Title: Homo sapiens SCRG1 – Scrapie-responsive protein 1

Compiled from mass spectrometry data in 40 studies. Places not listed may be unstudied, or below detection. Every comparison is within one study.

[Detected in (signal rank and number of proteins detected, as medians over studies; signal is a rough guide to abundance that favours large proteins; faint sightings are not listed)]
- cerebrospinal fluid | rank 180 of 870 (21 studies, middle half 100 to 260)
- articular cartilage deep zone | rank 67 of 99 (1 study)
- inner annulus fibrosus | rank 240 of 970 (1 study)
- NP/inner annulus fibrosus | rank 260 of 990 (1 study)
- nucleus pulposus | rank 320 of 830 (1 study)
- vitreous humor | rank 330 of 600 (2 studies, 270 to 390)
- outer annulus fibrosus | rank 570 of 1500 (1 study)
- tear fluid | rank 1100 of 2400 (2 studies, 930 to 1200)
- aqueous humor | rank 800 of 1300 (2 studies, 340 to 1300)
- frontal cortex | rank 1900 of 4100 (1 study)
- cartilage chondrocytes | rank 1800 of 3100 (1 study)
- hippocampus | rank 2600 of 4100 (1 study)
- articular chondrocytes | rank 4000 of 7200 (1 study)
- white matter | rank 4200 of 6900 (1 study)

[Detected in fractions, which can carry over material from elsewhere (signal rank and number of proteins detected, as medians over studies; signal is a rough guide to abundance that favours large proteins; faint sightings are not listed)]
- articular cartilage explants, culture medium | rank 42 of 460 (1 study)
- iPSC-derived astrocytes, culture medium | rank 210 of 3100 (1 study)
- cerebrospinal fluid, bead-enriched fraction | rank 170 of 1500 (1 study)
- bone marrow mesenchymal stromal cells, culture medium | rank 280 of 1900 (1 study)

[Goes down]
- inflammatory cytokines (TNF-alpha, IL-6, sIL-6R) vs untreated [culture medium of human articular cartilage explants]: 2.9-fold (n=3, technical repeats)
- 0.1% blood spike-in vs no blood [cerebrospinal fluid from human donors]: 1.9-fold (n=4)
- 1% blood spike-in vs no blood [cerebrospinal fluid from human donors]: 3.4-fold (n=4)
- subarachnoid hemorrhage vs control [cerebrospinal fluid from human patients]: 3.1-fold (n=4)
- day 18 vs day 0 of neuronal induction, 2D culture [human ReNcell neural stem cells differentiated into neurons]: 2.4-fold (n=2)

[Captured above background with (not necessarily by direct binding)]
- AHA-labeled newly synthesized protein enrichment vs methionine-only negative control, both untreated [newly synthesized proteins enriched by click chemistry from culture medium of human A375 melanoma cells]: quantified only in AHA control (n=4)

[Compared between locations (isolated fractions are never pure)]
- extracellular vesicles vs input CSF [Homo sapiens cerebrospinal fluid]: 15-fold lower (n=2, technical repeats)